== Cer 18:2;O2/16:1 ==

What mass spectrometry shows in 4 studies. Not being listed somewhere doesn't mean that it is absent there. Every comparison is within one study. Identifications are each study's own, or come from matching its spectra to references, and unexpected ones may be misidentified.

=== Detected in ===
• bulb (Allium sativum) — 1 study
• fruit (Fragaria x ananassa) — 1 study
• esophagus (Homo sapiens) — 1 study
• stool (Homo sapiens) — 1 study
• leaf (Lactuca sativa) — 1 study
• fruit (Malus domestica) — 1 study
• bone marrow-derived macrophages (Mus musculus) — 1 study
• fruit (Solanum lycopersicum) — 1 study

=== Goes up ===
• hippuric acid pre-treatment vs none, both stimulated with LPS plus IFNγ [bone marrow-derived macrophages from mice]: 1.9x (n=4)
• esophageal adenocarcinoma vs healthy normal esophagus [esophageal biopsy tissue from patients]: 2.7x (n=10)

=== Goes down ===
• LPS plus IFNγ vs untreated [bone marrow-derived macrophages from mice]: 9.9x (n=4)